**Intracellular polar metabolites of human MDA-MB-231 breast cancer cells under GSK2194069 treatment**

MDA-MB-231, a widely used triple-negative human breast cancer line, was cultured for 24 hours with 1 µM GSK2194069. This compound inhibits fatty acid synthase, which normally consumes acetyl-CoA and malonyl-CoA to make palmitate, so malonyl-CoA tends to build up when the enzyme is blocked. Metabolites were extracted in cold methanol and profiled by targeted HILIC mass spectrometry in positive ion mode.

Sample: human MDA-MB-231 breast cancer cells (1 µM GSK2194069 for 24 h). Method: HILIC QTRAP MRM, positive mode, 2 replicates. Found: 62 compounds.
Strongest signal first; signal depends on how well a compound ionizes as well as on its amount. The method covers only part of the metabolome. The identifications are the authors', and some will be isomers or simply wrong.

| rank | name |
| --- | --- |
| 1 | Pyroglutamic acid |
| 2 | Glutathione |
| 3 | CAR 2:0 |
| 4 | 4-Hydroxyproline |
| 5 | ATP |
| 6 | Leucine |
| 7 | Methionine |
| 8 | Isoleucine |
| 9 | Tyrosine |
| 10 | Proline |
| 11 | NAD+ |
| 12 | CAR 3:0 |
| 13 | Carnitine |
| 14 | Alanine |
| 15 | ADP |
| 16 | Glutamine |
| 17 | Thiamine |
| 18 | Tryptophan |
| 19 | Valine |
| 20 | Choline |
| 21 | Histidine |
| 22 | Glycine |
| 23 | Nicotinamide |
| 24 | Asparagine |
| 25 | Pyridoxine |
| 26 | Threonine |
| 27 | Pantothenic acid |
| 28 | Urea |
| 29 | Ornithine |
| 30 | GABA |
| 31 | Lysine |
| 32 | Acetyl-CoA |
| 33 | NADH |
| 34 | Serine |
| 35 | Cytidine |
| 36 | Biotin |
| 37 | Adenine |
| 38 | Malonyl-CoA |
| 39 | Guanosine |
| 40 | Inosine |
| 41 | Guanine |
| 42 | beta-Alanine |
| 43 | Ethanolamine |
| 44 | Sarcosine |
| 45 | Citrulline |
| 46 | CAR 18:0 |
| 47 | Folic acid |
| 48 | CAR 16:0 |
| 49 | CAR 6:0 |
| 50 | CAR 22:1 |
| 51 | CAR 14:1 |
| 52 | Thymidine |
| 53 | CAR 17:0 |
| 54 | CAR 10:0 |
| 55 | CAR 20:1 |
| 56 | CAR 15:0 |
| 57 | CAR 1:0 |
| 58 | CAR 13:0 |
| 59 | CAR 12:1 |
| 60 | CAR 11:0 |
| 61 | Myristoyl-CoA |
| 62 | CAR 17:1 |

Pyroglutamic acid and glutathione dominate, followed by acetylcarnitine, 4-hydroxyproline and ATP. Malonyl-CoA and acetyl-CoA are detected at modest signal. Ionization differs from compound to compound, so this ordering is only a rough indication of abundance.